Pseudomonas putida PP_3582 (RND efflux transporter, outer membrane protein)

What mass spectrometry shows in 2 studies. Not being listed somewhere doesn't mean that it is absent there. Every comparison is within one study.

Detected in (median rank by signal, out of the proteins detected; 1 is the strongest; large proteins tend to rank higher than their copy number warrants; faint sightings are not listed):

- cultured cells | rank 2200 of 3700 (1 study)

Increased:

- CRISPRi PP_0368+PP_0528+PP_0812 vs control strain [Pseudomonas putida KT2440 CRISPRi strains engineered for isoprenol production]: 2.4× (n=3)
- CRISPRi PP_0814+PP_0815+PP_1506 vs control strain [Pseudomonas putida KT2440 CRISPRi strains engineered for isoprenol production]: 5.6× (n=3)

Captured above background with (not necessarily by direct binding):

- PQQ2 probe vs native PQQ [Pseudomonas putida KT2440 cells labeled in situ and enriched on streptavidin]: quantified only in PQQ2 probe (n=4)
- PQQ4 probe vs native PQQ [Pseudomonas putida KT2440 cells labeled in situ and enriched on streptavidin]: quantified only in PQQ4 probe (n=4)
- PQQ6 probe vs native PQQ [Pseudomonas putida KT2440 cells labeled in situ and enriched on streptavidin]: quantified only in PQQ6 probe (n=4)